**Protein DSS4 (DSS4), Saccharomyces cerevisiae [P32601]**

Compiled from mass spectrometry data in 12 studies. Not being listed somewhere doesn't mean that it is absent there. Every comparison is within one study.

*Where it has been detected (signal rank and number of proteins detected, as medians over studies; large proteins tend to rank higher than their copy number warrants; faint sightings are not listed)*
* cultured cells: no. 2300 of 4000 (11 studies, middle half 2000 to 2800)

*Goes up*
* 2 h recovery vs YPE growth, wild type, in Saccharomyces cerevisiae cells: 2-fold (n=3)

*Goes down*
* ethanol vs glucose as carbon source, wild type, in Saccharomyces cerevisiae cells: quantified only in WT glucose (n=4)